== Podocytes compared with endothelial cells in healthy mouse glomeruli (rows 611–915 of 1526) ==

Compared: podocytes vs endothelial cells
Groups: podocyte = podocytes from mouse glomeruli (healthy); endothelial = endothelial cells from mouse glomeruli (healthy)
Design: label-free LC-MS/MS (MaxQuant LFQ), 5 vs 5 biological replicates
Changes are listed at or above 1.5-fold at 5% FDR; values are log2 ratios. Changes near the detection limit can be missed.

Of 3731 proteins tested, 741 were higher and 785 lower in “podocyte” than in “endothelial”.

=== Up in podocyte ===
gene_name	log2_fold_change	same_direction_in
Tspan15	+1.7	4/4
Tbc1d8b	+1.7	4/4
Chchd6	+1.6	5/5
Pdk3	+1.6	5/5
Gpx4	+1.6	5/5
Tln2	+1.6	5/5
Gstt1	+1.6	5/5
Lgalsl	+1.6	4/4
Aifm2	+1.6	5/5
Cryl1	+1.6	5/5
Comtd1	+1.6	4/4
Fut8	+1.6	5/5
Vps13a	+1.6	5/5
Suox	+1.6	5/5
Araf	+1.6	5/5
Lrba	+1.6	5/5
Fbxo6	+1.6	5/5
Niban2	+1.6	5/5
Itga3	+1.6	5/5
Ilvbl	+1.6	5/5
Vwa8	+1.6	5/5
Utrn	+1.6	5/5
Malt1	+1.6	5/5
Alad	+1.6	5/5
Atp6v0a1	+1.6	5/5
Inpp4a	+1.6	5/5
Gpam	+1.6	3/3
Sparc	+1.5	5/5
Mvp	+1.5	5/5
Ptk7	+1.5	5/5
Pcna	+1.5	5/5
Emc3	+1.5	5/5
Ppa1	+1.5	5/5
Cpd	+1.5	5/5
Slc25a35	+1.5	5/5
Emc7	+1.5	4/4
Pkp4	+1.5	5/5
Fkbp2	+1.5	4/5
Pdlim5	+1.5	5/5
Wbp2	+1.5	5/5
Oxct1	+1.5	5/5
Mtarc2	+1.5	5/5
Nbeal1	+1.5	5/5
Acsl4	+1.5	5/5
Ghitm	+1.5	5/5
Gmds	+1.5	5/5
Gna12	+1.5	5/5
Degs1	+1.5	3/3
Glo1	+1.5	5/5
Gfpt1	+1.5	5/5
Abracl	+1.5	3/3
Pepd	+1.5	5/5
Actr3	+1.5	5/5
Akr1b7	+1.5	4/4
Prmt5	+1.5	5/5
Eci2	+1.5	5/5
Elmo2	+1.4	5/5
Mtch1	+1.4	5/5
Rapgef3	+1.4	5/5
Arpc2	+1.4	5/5
Pip4p2	+1.4	4/4
Podxl	+1.4	5/5
Micu2	+1.4	5/5
Itpr3	+1.4	5/5
Pi4k2a	+1.4	5/5
Prdx6	+1.4	5/5
Hyou1	+1.4	5/5
Txnrd2	+1.4	4/4
Asph	+1.4	5/5
Nxn	+1.4	5/5
Bckdhb	+1.4	5/5
Sdf2l1	+1.4	5/5
Prune1	+1.4	4/5
Akap12	+1.4	3/3
Arpc3	+1.4	4/5
Nme1	+1.4	5/5
Tollip	+1.4	5/5
Dynll2	+1.4	5/5
Adam10	+1.3	5/5
Cox15	+1.3	5/5
Wdr77	+1.3	3/3
Slc33a1	+1.3	5/5
Bckdk	+1.3	5/5
Kifbp	+1.3	3/3
Acadsb	+1.3	5/5
Pdia6	+1.3	5/5
Nme3	+1.3	5/5
Micu1	+1.3	4/4
Ephx1	+1.3	5/5
Pdia4	+1.3	5/5
Erlin1	+1.3	4/4
Csnk1g3	+1.3	4/4
Bckdha	+1.3	5/5
Alg2	+1.3	4/4
Ifitm2	+1.3	5/5
Tmed3	+1.3	5/5
Ctsa	+1.3	5/5
Emc1	+1.3	5/5
P4ha1	+1.3	5/5
Agpat4	+1.3	5/5
RTRAF	+1.3	5/5
Decr1	+1.3	5/5
Creld1	+1.3	5/5
Txndc5	+1.3	5/5
Kyat3	+1.3	5/5
Hsd17b8	+1.3	5/5
Tmod3	+1.3	5/5
Mthfd1	+1.3	5/5
Isoc1	+1.3	5/5
Mtss1	+1.3	5/5
Prpsap2	+1.3	3/3
Ufsp2	+1.2	5/5
Nucb1	+1.2	5/5
Prdx5	+1.2	5/5
Gstm5	+1.2	3/3
St3gal1	+1.2	3/3
Mapkap1	+1.2	4/4
Erbin	+1.2	5/5
Clptm1l	+1.2	5/5
Dcakd	+1.2	5/5
Pigg	+1.2	5/5
Eri3	+1.2	3/3
Tmem245	+1.2	5/5
Ergic1	+1.2	5/5
Dtd2	+1.2	3/3
Ddx1	+1.2	5/5
Cpt2	+1.2	5/5
Q8C3W1	+1.2	3/3
Wfs1	+1.2	3/3
Gss	+1.2	5/5
Nnt	+1.2	5/5
Atg7	+1.2	3/3
Emc2	+1.2	5/5
Tmem214	+1.2	5/5
Lrch1	+1.2	5/5
Lactb2	+1.2	5/5
Bcat2	+1.2	5/5
Suclg1	+1.2	5/5
Sh3bp4	+1.2	4/4
Lclat1	+1.2	5/5
Nrdc	+1.2	5/5
Mboat7	+1.2	5/5
Glg1	+1.2	5/5
Lap3	+1.2	5/5
Acot2	+1.2	5/5
Npepl1	+1.2	5/5
Mcfd2	+1.2	5/5
Mgat2	+1.2	5/5
Igf2r	+1.1	5/5
Setd7	+1.1	4/4
Tjp1	+1.1	5/5
Tpm1	+1.1	5/5

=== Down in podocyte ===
symbol	log2_fold_change	same_direction_in
Nr3c1	-1.8	4/4
Arl15	-1.8	3/3
Map4k2	-1.8	4/4
Ppp6r3	-1.8	5/5
Carhsp1	-1.8	2/2
Dpf2	-1.8	2/2
Washc2	-1.8	4/4
Slmap	-1.8	5/5
Nt5e	-1.8	5/5
Parp9	-1.8	3/3
Tspan9	-1.8	3/3
Cmas	-1.7	5/5
Scly	-1.7	2/2
Wasf2	-1.7	5/5
Rnpep	-1.7	3/3
Srsf4	-1.7	5/5
Cpne2	-1.7	4/4
Stat5b/Stat5a	-1.7	5/5
Twf2	-1.7	5/5
Dido1	-1.7	5/5
Wdfy1	-1.7	5/5
Psmb8	-1.7	3/3
Unc119b	-1.7	5/5
Vezf1	-1.7	4/4
Rcsd1	-1.7	3/3
Tns1	-1.7	5/5
Srbd1	-1.7	3/3
Srsf11	-1.7	5/5
Rdx	-1.7	5/5
Ptk2	-1.7	5/5
Tnfaip2	-1.7	3/3
Ubap2l	-1.7	4/4
Zmynd11	-1.6	5/5
Banf1	-1.6	5/5
Palm	-1.6	3/3
Gbp7	-1.6	5/5
Cav2	-1.6	2/2
Pgm2	-1.6	5/5
Hmga1	-1.6	5/5
Sh3gl1	-1.6	4/4
Dynll1	-1.6	5/5
Add2	-1.6	2/2
Ppp1r12c	-1.6	5/5
Bag5	-1.6	4/5
Nek7	-1.6	4/4
Plcd1	-1.6	2/2
Xpc	-1.6	5/5
Lyn	-1.6	4/4
Slc29a1	-1.6	3/3
Cnn3	-1.6	5/5
Pacs1	-1.6	5/5
Map7d1	-1.6	3/3
Pml	-1.5	5/5
Blmh	-1.5	5/5
Sumo2	-1.5	5/5
Snx4	-1.5	4/4
Ptma	-1.5	5/5
Gabpa	-1.5	5/5
Surf6	-1.5	5/5
Bnip2	-1.5	3/3
Ehd4	-1.5	5/5
Anxa11	-1.5	5/5
Capg	-1.5	2/2
Vamp3	-1.5	5/5
Cyfip1	-1.5	5/5
Lama2	-1.5	5/5
Brd4	-1.5	5/5
Far1	-1.5	5/5
Iqsec1	-1.5	5/5
Wdr82	-1.5	5/5
Cd47	-1.5	5/5
Pnpla6	-1.5	5/5
Isg20l2	-1.5	3/3
Pak1ip1	-1.5	5/5
Ighm	-1.5	5/5
Lrrfip2	-1.4	5/5
Eloa	-1.4	2/2
Fcho2	-1.4	5/5
Rcc2	-1.4	5/5
Rpl29	-1.4	4/4
Sf1	-1.4	5/5
Ctnnd1	-1.4	5/5
Ppm1g	-1.4	5/5
Snap23	-1.4	5/5
Ewsr1	-1.4	5/5
Stx12	-1.4	5/5
Cavin1	-1.4	5/5
Ttc7b	-1.4	4/4
Sipa1l2	-1.4	4/4
Ckap4	-1.4	5/5
Ifitm3	-1.4	3/3
Abcg2	-1.4	5/5
Tbk1	-1.4	5/5
Asap2	-1.4	5/5
Pcnt	-1.4	5/5
Gga1	-1.4	3/3
Inpp5d	-1.4	2/2
Rab4a	-1.4	2/2
Pcif1	-1.4	5/5
Fkbp15	-1.4	5/5
Msn	-1.4	5/5
Ehd1	-1.3	5/5
Lima1	-1.3	5/5
Tcea1	-1.3	5/5
Specc1l	-1.3	5/5
Cars1	-1.3	5/5
Sp3	-1.3	2/2
Ppwd1	-1.3	4/4
Bax	-1.3	4/4
Prkar1a	-1.3	5/5
Cdc42bpb	-1.3	5/5
Nckap1	-1.3	5/5
Pds5a	-1.3	5/5
Map4	-1.3	5/5
H1-0	-1.3	5/5
Tspan8	-1.3	5/5
Lsm14a	-1.3	4/4
H1-5	-1.3	5/5
Ik	-1.3	5/5
Renbp	-1.3	5/5
Baiap2	-1.3	5/5
Parp3	-1.3	5/5
Cdc73	-1.3	5/5
Gatad2b	-1.3	4/4
Synj1	-1.3	5/5
Ehd2	-1.3	5/5
Strn	-1.3	5/5
Epb41l2	-1.3	5/5
Spata6	-1.3	2/2
Cacybp	-1.3	5/5
Rell1	-1.3	2/2
Lamb1	-1.3	5/5
Ahnak	-1.3	5/5
Ctbp2	-1.3	5/5
Gsdmd	-1.3	5/5
Pnp	-1.3	5/5
Rbm25	-1.3	5/5
Mapre1	-1.3	5/5
Rexo2	-1.3	2/2
Nucks1	-1.3	5/5
Spin1	-1.3	4/4
Serpinh1	-1.3	5/5
Eif4h	-1.3	5/5
Ppp1r11	-1.3	4/4
Hspa1a	-1.3	5/5
Fdps	-1.3	4/4
Vat1	-1.3	5/5
Mpdz	-1.3	2/2
Ptpra	-1.2	5/5
Pygm	-1.2	5/5
Nrp1	-1.2	3/3
Snx3	-1.2	5/5
Gatad2a	-1.2	4/4